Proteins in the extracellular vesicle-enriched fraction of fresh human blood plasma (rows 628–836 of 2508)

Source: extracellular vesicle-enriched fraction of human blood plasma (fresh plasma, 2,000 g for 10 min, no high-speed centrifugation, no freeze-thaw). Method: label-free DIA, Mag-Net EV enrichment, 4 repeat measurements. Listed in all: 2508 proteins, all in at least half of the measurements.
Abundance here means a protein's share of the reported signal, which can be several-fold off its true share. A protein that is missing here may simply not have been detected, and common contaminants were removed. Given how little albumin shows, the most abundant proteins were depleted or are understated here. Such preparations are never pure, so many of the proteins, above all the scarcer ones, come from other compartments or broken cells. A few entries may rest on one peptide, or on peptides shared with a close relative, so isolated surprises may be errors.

Alpha-soluble NSF attachment protein (NAPA): 68 ppm, usual location: cell membrane; Collagen alpha-1(XVIII) chain (COL18A1): 67 ppm, usual location: secreted and extracellular space; Tapasin (TAPBP): 67 ppm, usual location: endoplasmic reticulum; Phosphoglycerate kinase 1 (PGK1): 67 ppm, usual location: cytoplasm and cytosol; Glutamate dehydrogenase 1, mitochondrial (GLUD1): 67 ppm, usual location: mitochondrion and endoplasmic reticulum; CD44 antigen (CD44): 66 ppm, usual location: cell membrane and cell projection; Cytochrome c oxidase subunit 5B, mitochondrial (COX5B): 66 ppm, usual location: mitochondrion; Proteasome subunit alpha type-2 (PSMA2): 66 ppm, usual location: cytoplasm and nucleus; Importin subunit beta-1 (KPNB1): 66 ppm, usual location: cytoplasm and nucleus; Tandem C2 domains nuclear protein (TC2N): 66 ppm, usual location: nucleus; Extended synaptotagmin-2 (ESYT2): 66 ppm, usual location: cell membrane and endoplasmic reticulum; Linker for activation of T-cells family member 1 (LAT): 66 ppm, usual location: cell membrane; cAMP-dependent protein kinase type II-beta regulatory subunit (PRKAR2B): 66 ppm, usual location: cytoplasm and cell membrane; Very-long-chain 3-oxoacyl-CoA reductase (HSD17B12): 66 ppm, usual location: endoplasmic reticulum; Protein Shroom3 (SHROOM3): 66 ppm, usual location: cell junction and adherens junction; Probable thioesterase PNKD (PNKD): 65 ppm, usual location: cell membrane and mitochondrion; Electron transfer flavoprotein subunit beta (ETFB): 65 ppm, usual location: mitochondrion; Angiopoietin-related protein 6 (ANGPTL6): 65 ppm, usual location: secreted; Leukocyte elastase inhibitor (SERPINB1): 65 ppm, usual location: secreted and cytoplasm; Lymphocyte antigen 6 complex locus protein G6f (LY6G6F): 65 ppm, usual location: cell membrane; ATP-dependent 6-phosphofructokinase, liver type (PFKL): 65 ppm, usual location: cytoplasm; Cysteine and glycine-rich protein 1 (CSRP1): 65 ppm, usual location: nucleus; Crk-like protein (CRKL): 65 ppm; 28 kDa heat- and acid-stable phosphoprotein (PDAP1): 64 ppm; Transforming growth factor beta-1-induced transcript 1 protein (TGFB1I1): 64 ppm, usual location: cell junction and focal adhesion; Ras GTPase-activating-like protein IQGAP1 (IQGAP1): 64 ppm, usual location: cell membrane and nucleus; PDZ and LIM domain protein 5 (PDLIM5): 64 ppm, usual location: postsynaptic density and presynapse.
Arf-GAP with Rho-GAP domain, ANK repeat and PH domain-containing protein 1 (ARAP1): 63 ppm, usual location: cytoplasm and Golgi; Phosphatidylinositol 3,4,5-trisphosphate 5-phosphatase 1 (INPP5D): 63 ppm, usual location: cytoplasm and cell membrane; Serpin B6 (SERPINB6): 63 ppm, usual location: cytoplasm; Immunoglobulin lambda variable 7-46 (IGLV7-46): 63 ppm, usual location: secreted and cell membrane; 10 kDa heat shock protein, mitochondrial (HSPE1): 63 ppm, usual location: mitochondrion; Coatomer subunit zeta-1 (COPZ1): 62 ppm, usual location: cytoplasm and Golgi; Immunoglobulin lambda variable 5-45 (IGLV5-45): 62 ppm, usual location: secreted and cell membrane; Aconitate hydratase, mitochondrial (ACO2): 62 ppm, usual location: mitochondrion; Protein LYRIC (MTDH): 62 ppm, usual location: endoplasmic reticulum and nucleus; Serine/threonine-protein phosphatase PP1-alpha catalytic subunit (PPP1CA): 62 ppm, usual location: cytoplasm and nucleus; Pigment epithelium-derived factor (SERPINF1): 62 ppm, usual location: secreted and melanosome; Elongation factor 1-beta (EEF1B2): 61 ppm; Disintegrin and metalloproteinase domain-containing protein 10 (ADAM10): 61 ppm, usual location: cell membrane and Golgi; ATP synthase peripheral stalk subunit b, mitochondrial (ATP5PB): 60 ppm, usual location: mitochondrion; Histone demethylase UTY (UTY/KDM6A): 60 ppm, usual location: nucleus; Ras-related protein Rap-2b (RAP2B): 60 ppm, usual location: recycling endosome membrane; Prolow-density lipoprotein receptor-related protein 1 (LRP1): 60 ppm, usual location: cell membrane and membrane; Small integral membrane protein 1 (SMIM1): 60 ppm, usual location: cell membrane; Membrane-associated progesterone receptor component 2 (PGRMC2): 60 ppm, usual location: membrane and nucleus; Testis-expressed protein 264 (TEX264): 60 ppm, usual location: endoplasmic reticulum and cytoplasmic vesicle; Ceramide synthase 2 (CERS2): 60 ppm, usual location: endoplasmic reticulum; Tyrosine-protein phosphatase non-receptor type 12 (PTPN12): 60 ppm, usual location: cytoplasm and cell junction; Cation-dependent mannose-6-phosphate receptor (M6PR): 60 ppm, usual location: lysosome; Cytochrome c oxidase subunit 7A2, mitochondrial (COX7A2): 59 ppm, usual location: mitochondrion; Mitogen-activated protein kinase kinase kinase 5 (MAP3K5): 59 ppm, usual location: cytoplasm and endoplasmic reticulum; E3 ubiquitin-protein ligase RNF130 (RNF130): 59 ppm, usual location: membrane and cytoplasm; Sulfide:quinone oxidoreductase, mitochondrial (SQOR): 59 ppm, usual location: mitochondrion.
Copper chaperone for superoxide dismutase (CCS): 59 ppm, usual location: cytoplasm; Immunoglobulin heavy variable 1/OR15-1 (non-functional) (IGHV1OR15-1): 59 ppm; DCC-interacting protein 13-beta (APPL2): 58 ppm, usual location: early endosome membrane and nucleus; Tenascin (TNC): 58 ppm, usual location: secreted and extracellular space; 3-hydroxyacyl-CoA dehydrogenase type-2 (HSD17B10): 58 ppm, usual location: mitochondrion; Protein ERGIC-53 (LMAN1): 57 ppm, usual location: endoplasmic reticulum and Golgi; Cytochrome b-c1 complex subunit Rieske, mitochondrial (UQCRFS1): 57 ppm, usual location: mitochondrion; Centrosomal protein 20 (CEP20): 57 ppm, usual location: cytoplasm and cytoskeleton; Cytosolic phospholipase A2 (PLA2G4A): 57 ppm, usual location: cytoplasm and Golgi; Phosphofurin acidic cluster sorting protein 1 (PACS1): 57 ppm, usual location: Golgi; Immunoglobulin kappa joining 3 (IGKJ3): 56 ppm; Eukaryotic translation initiation factor 4 gamma 1 (EIF4G1): 56 ppm, usual location: cytoplasm and nucleus; Inner centromere protein (INCENP): 56 ppm, usual location: nucleus and chromosome; Ras-related protein Rab-32 (RAB32): 56 ppm, usual location: mitochondrion and cytoplasmic vesicle; WAS/WASL-interacting protein family member 1 (WIPF1): 56 ppm, usual location: cytoplasmic vesicle and cytoplasm; Serine/threonine-protein phosphatase 2A catalytic subunit beta isoform (PPP2CB): 56 ppm, usual location: cytoplasm and nucleus; L-selectin (SELL): 56 ppm, usual location: cell membrane; Apoptosis-inducing factor 1, mitochondrial (AIFM1): 56 ppm, usual location: mitochondrion and cytoplasm; Structural maintenance of chromosomes protein 5 (SMC5): 56 ppm, usual location: nucleus and chromosome; Coagulation factor VIII (F8): 55 ppm, usual location: secreted and extracellular space; GTP:AMP phosphotransferase AK3, mitochondrial (AK3): 55 ppm, usual location: mitochondrion; Vesicular integral-membrane protein VIP36 (LMAN2): 55 ppm, usual location: endoplasmic reticulum and Golgi; Probable ATP-dependent RNA helicase DDX46 (DDX46): 55 ppm, usual location: nucleus and cajal body; Chromogranin-A (CHGA): 55 ppm, usual location: secreted and cytoplasmic vesicle; ATP synthase F(0) complex subunit k, mitochondrial (ATP5MK): 55 ppm, usual location: mitochondrion; Proline-serine-threonine phosphatase-interacting protein 2 (PSTPIP2): 55 ppm, usual location: cytoplasm and membrane; Vesicle-trafficking protein SEC22b (SEC22B): 55 ppm, usual location: endoplasmic reticulum and Golgi.
Beta-1-syntrophin (SNTB1): 55 ppm, usual location: cell membrane and sarcolemma; Ras-related protein Rab-1A (RAB1A): 54 ppm, usual location: Golgi and endoplasmic reticulum; Sulfotransferase 1A1 (SULT1A1): 54 ppm, usual location: cytoplasm; Cytoplasmic dynein 1 heavy chain 1 (DYNC1H1): 54 ppm, usual location: cytoplasm and cytoskeleton; Large ribosomal subunit protein uL4 (RPL4): 54 ppm, usual location: cytoplasm; Amine oxidase [flavin-containing] B (MAOB): 54 ppm, usual location: mitochondrion; B-cell scaffold protein with ankyrin repeats (BANK1): 54 ppm; Flap endonuclease 1 (FEN1): 54 ppm, usual location: nucleus and nucleolus; DDB1- and CUL4-associated factor 1 (DCAF1): 54 ppm, usual location: cytoplasm and nucleus; Proteasome activator complex subunit 2 (PSME2): 54 ppm; Reticulocalbin-1 (RCN1): 54 ppm, usual location: endoplasmic reticulum; Apolipoprotein(a) (LPA): 54 ppm; Eukaryotic initiation factor 4A-I (EIF4A1): 54 ppm, usual location: cytoplasm and perinuclear region; Leucine-rich repeat flightless-interacting protein 2 (LRRFIP2): 54 ppm; Thioredoxin-like protein 1 (TXNL1): 54 ppm, usual location: cytoplasm and nucleus; Anoctamin-10 (ANO10): 54 ppm, usual location: cell membrane; Nucleoporin NUP42 (NUP42): 53 ppm, usual location: nucleus and nuclear pore complex; Endophilin-B1 (SH3GLB1): 53 ppm, usual location: cytoplasm and Golgi; Protein kinase C and casein kinase substrate in neurons protein 2 (PACSIN2): 53 ppm, usual location: cytoplasm and cytoskeleton; Serine-threonine kinase receptor-associated protein (STRAP): 53 ppm, usual location: cytoplasm and nucleus; Docking protein 1 (DOK1): 53 ppm, usual location: cytoplasm and nucleus; Protein MTSS 1 (MTSS1): 53 ppm, usual location: cytoplasm and cytoskeleton; UTP--glucose-1-phosphate uridylyltransferase (UGP2): 53 ppm, usual location: cytoplasm; Programmed cell death 6-interacting protein (PDCD6IP): 53 ppm, usual location: cytoplasm and cytosol; Extracellular matrix protein 1 (ECM1): 53 ppm, usual location: secreted and extracellular space; Complement component C6 (C6): 53 ppm, usual location: secreted and target cell membrane; Protein SLFN14 (SLFN14): 53 ppm, usual location: nucleus.
Cullin-4B (CUL4B): 53 ppm, usual location: cytoplasm and nucleus; Glutathione S-transferase omega-1 (GSTO1): 52 ppm, usual location: cytoplasm and cytosol; Rab GDP dissociation inhibitor alpha (GDI1): 52 ppm, usual location: cytoplasm and Golgi; Metalloreductase STEAP3 (STEAP3): 52 ppm, usual location: endosome membrane; Focal adhesion kinase 1 (PTK2): 52 ppm, usual location: cell junction and focal adhesion; Bone marrow proteoglycan (PRG2): 52 ppm, usual location: secreted and cytoplasmic vesicle; AP-3 complex subunit beta-1 (AP3B1): 52 ppm, usual location: cytoplasmic vesicle and clathrin-coated vesicle membrane; Adenylate kinase 2, mitochondrial (AK2): 52 ppm, usual location: mitochondrion; Putative histone H2B type 2-C (H2BC20P/H2BC19P): 52 ppm, usual location: nucleus and chromosome; Elongation factor 1-delta (EEF1D): 51 ppm, usual location: nucleus; Protein FAM162A (FAM162A): 51 ppm, usual location: mitochondrion; Secretory carrier-associated membrane protein 2 (SCAMP2): 51 ppm, usual location: Golgi and recycling endosome membrane; Vimentin (VIM): 51 ppm, usual location: cytoplasm and cytoskeleton; Eukaryotic translation initiation factor 4B (EIF4B): 51 ppm; Proteasome subunit beta type-7 (PSMB7): 51 ppm, usual location: cytoplasm and nucleus; PRA1 family protein 2 (PRAF2): 51 ppm, usual location: endosome membrane; Rho-associated protein kinase 1 (ROCK1): 51 ppm, usual location: cytoplasm and cytoskeleton; Rab-like protein 6 (RABL6): 51 ppm, usual location: cytoplasm and nucleus; Aggrecan core protein (ACAN): 51 ppm, usual location: secreted and extracellular space; Eukaryotic peptide chain release factor subunit 1 (ETF1): 51 ppm, usual location: cytoplasm; Calcium uniporter protein, mitochondrial (MCU): 51 ppm, usual location: mitochondrion; Reticulon-3 (RTN3): 51 ppm, usual location: endoplasmic reticulum and Golgi; Rho GTPase-activating protein 18 (ARHGAP18): 50 ppm, usual location: cytoplasm; Vesicle-associated membrane protein 2 (VAMP2/VAMP3): 50 ppm, usual location: cytoplasmic vesicle and secretory vesicle; Plastin-2 (LCP1): 50 ppm, usual location: cytoplasm and cytoskeleton; Tyrosine-protein kinase SYK (SYK): 50 ppm, usual location: cell membrane and cytoplasm; Tripeptidyl-peptidase 2 (TPP2): 50 ppm, usual location: cytoplasm and nucleus.
Hsp90 co-chaperone Cdc37 (CDC37): 50 ppm, usual location: cytoplasm; CBY1-interacting BAR domain-containing protein 2 (CIBAR2): 49 ppm, usual location: cytoplasm and cytoskeleton; Alpha-adducin (ADD1): 49 ppm, usual location: cytoplasm and cytoskeleton; Fibulin-5 (FBLN5): 49 ppm, usual location: secreted and extracellular space; Growth factor receptor-bound protein 2 (GRB2): 49 ppm, usual location: nucleus and cytoplasm; Smoothelin (SMTN): 49 ppm, usual location: cytoplasm and cytoskeleton; Succinyl-CoA:3-ketoacid coenzyme A transferase 1, mitochondrial (OXCT1): 49 ppm, usual location: mitochondrion; Chloride intracellular channel protein 4 (CLIC4): 49 ppm, usual location: cytoplasm and cytoskeleton; Inositol-trisphosphate 3-kinase B (ITPKB): 49 ppm, usual location: cytoplasm and cytoskeleton; Very long-chain specific acyl-CoA dehydrogenase, mitochondrial (ACADVL): 49 ppm, usual location: mitochondrion; Mitogen-activated protein kinase 1 (MAPK1): 49 ppm, usual location: cytoplasm and cytoskeleton; Protein kinase C eta type (PRKCH/PRKCE): 49 ppm, usual location: cytoplasm; Nck-associated protein 1 (NCKAP1): 49 ppm, usual location: cell membrane and cell projection; Vesicle-associated membrane protein-associated protein B/C (VAPB): 48 ppm, usual location: endoplasmic reticulum; E3 ubiquitin-protein ligase TRIM58 (TRIM58): 48 ppm; Acidic leucine-rich nuclear phosphoprotein 32 family member A (ANP32A): 48 ppm, usual location: nucleus and cytoplasm; Thymidine phosphorylase (TYMP): 48 ppm; Hemoglobin subunit delta (HBD): 48 ppm; Destrin (DSTN): 48 ppm; Amine oxidase [flavin-containing] A (MAOA): 48 ppm, usual location: mitochondrion; Anoctamin-6 (ANO6): 48 ppm, usual location: cell membrane; Sideroflexin-1 (SFXN1): 48 ppm, usual location: mitochondrion; NADH dehydrogenase [ubiquinone] 1 beta subcomplex subunit 11, mitochondrial (NDUFB11): 48 ppm, usual location: mitochondrion; Complement component 1 Q subcomponent-binding protein, mitochondrial (C1QBP): 48 ppm, usual location: mitochondrion and nucleus; Ephrin-B1 (EFNB1): 47 ppm, usual location: cell membrane and membrane raft; Inositol 1,4,5-trisphosphate-gated calcium channel ITPR2 (ITPR2): 47 ppm, usual location: endoplasmic reticulum and cytoplasmic vesicle; Ecto-NOX disulfide-thiol exchanger 1 (ENOX1): 47 ppm, usual location: cell membrane and secreted.
Neural cell adhesion molecule L1-like protein (CHL1): 47 ppm, usual location: cell membrane and secreted; Attractin (ATRN): 47 ppm, usual location: cell membrane and secreted; Pleckstrin homology domain-containing family F member 2 (PLEKHF2): 47 ppm, usual location: early endosome membrane and endoplasmic reticulum; Clathrin light chain A (CLTA): 47 ppm, usual location: cytoplasmic vesicle membrane and membrane; Arf-GAP with SH3 domain, ANK repeat and PH domain-containing protein 1 (ASAP1): 47 ppm, usual location: cytoplasm and membrane; Ankyrin repeat domain-containing protein 18A (ANKRD18A): 47 ppm; Protein S100-A4 (S100A4): 47 ppm, usual location: secreted and nucleus; Monocarboxylate transporter 4 (SLC16A3): 47 ppm, usual location: cell membrane and basolateral cell membrane; Stress-induced-phosphoprotein 1 (STIP1): 46 ppm, usual location: cytoplasm and nucleus; Apolipoprotein A-V (APOA5): 46 ppm, usual location: secreted and early endosome; Rap1 GTPase-activating protein 2 (RAP1GAP2): 46 ppm, usual location: cytoplasm and perinuclear region; Superoxide dismutase [Mn], mitochondrial (SOD2): 46 ppm, usual location: mitochondrion; Protein kinase C delta type (PRKCD): 46 ppm, usual location: cytoplasm and perinuclear region; Transferrin receptor protein 1 (TFRC): 46 ppm, usual location: cell membrane and melanosome; Medium-chain specific acyl-CoA dehydrogenase, mitochondrial (ACADM): 46 ppm, usual location: mitochondrion; Utrophin (UTRN): 46 ppm, usual location: postsynaptic cell membrane and cytoplasm; Glutathione S-transferase P (GSTP1): 45 ppm, usual location: cytoplasm and mitochondrion; Prelamin-A/C (LMNA): 45 ppm, usual location: nucleus and nucleoplasm; TBC1 domain family member 15 (TBC1D15): 45 ppm, usual location: cytoplasm; Large ribosomal subunit protein P2 (RPLP2): 45 ppm; F-actin-capping protein subunit alpha-2 (CAPZA2): 45 ppm; Receptor-type tyrosine-protein phosphatase eta (PTPRJ): 45 ppm, usual location: cell membrane and cell projection; C-1-tetrahydrofolate synthase, cytoplasmic (MTHFD1): 45 ppm, usual location: cytoplasm; Cardiomyopathy-associated protein 5 (CMYA5): 45 ppm, usual location: nucleus and sarcoplasmic reticulum; sn-1-specific diacylglycerol lipase ABHD11 (ABHD11): 45 ppm, usual location: mitochondrion; Neurobeachin-like protein 2 (NBEAL2): 45 ppm, usual location: endoplasmic reticulum; Membrane-associated phosphatidylinositol transfer protein 2 (PITPNM2): 45 ppm, usual location: endomembrane system.
F-box only protein 47 (FBXO47): 45 ppm; Immunoglobulin lambda variable 2-11 (IGLV2-11): 44 ppm, usual location: secreted and cell membrane; Importin-5 (IPO5): 44 ppm, usual location: cytoplasm and nucleus; TOM1-like protein 2 (TOM1L2): 44 ppm; Microtubule-associated protein 4 (MAP4): 44 ppm, usual location: cytoplasm and cytoskeleton; Serine/threonine-protein kinase Nek5 (NEK5): 44 ppm, usual location: cell projection and cilium; Actin nucleation-promoting factor WAS (WAS): 44 ppm, usual location: cytoplasm and cytoskeleton; Immunoglobulin kappa variable 1-6 (IGKV1-6): 44 ppm, usual location: secreted and cell membrane; Peroxisomal acyl-coenzyme A oxidase 1 (ACOX1): 44 ppm, usual location: peroxisome; DENN domain-containing protein 3 (DENND3): 44 ppm, usual location: cytoplasm; SLAIN motif-containing protein 2 (SLAIN2): 44 ppm, usual location: cytoplasm and cytoskeleton; Transmembrane emp24 domain-containing protein 10 (TMED10): 44 ppm, usual location: endoplasmic reticulum and Golgi; Coatomer subunit delta (ARCN1): 44 ppm, usual location: cytoplasm and Golgi; Proteoglycan 4 (PRG4): 44 ppm, usual location: secreted; Ubiquitin carboxyl-terminal hydrolase 47 (USP47): 44 ppm, usual location: cytoplasm; Oxysterol-binding protein 1 (OSBP): 44 ppm, usual location: cytoplasm and cytosol; Complement C1q subcomponent subunit C (C1QC): 44 ppm, usual location: secreted and cell surface; Exopolyphosphatase PRUNE1 (PRUNE1): 44 ppm, usual location: cytoplasm and nucleus; Podocalyxin (PODXL): 44 ppm, usual location: apical cell membrane and cell projection; Vesicle-associated membrane protein 7 (VAMP7): 44 ppm, usual location: cytoplasmic vesicle and secretory vesicle membrane.